# Staphylococcus aureus SAUSA300_1848 Nucleoside triphosphate/diphosphate phosphatase [Q2FFM8]

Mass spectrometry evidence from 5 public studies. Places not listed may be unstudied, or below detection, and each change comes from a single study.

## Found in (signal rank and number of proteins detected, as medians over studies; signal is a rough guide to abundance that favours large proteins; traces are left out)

cultured cells  no. 990 of 1700 (4 studies, 930 to 1100)

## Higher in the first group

16 h vs 3 h of growth — cells of Staphylococcus aureus USA300 LAC grown in TSB — 1.6x (n=4)
growth on bovine serum vs growth on BHI — Staphylococcus aureus JE2 (MRSA) cultures grown on agar — 1.9x (n=5)

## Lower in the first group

growth in milk vs growth on bovine serum — Staphylococcus aureus JE2 (MRSA) cultures grown on agar — 2.7x (n=5)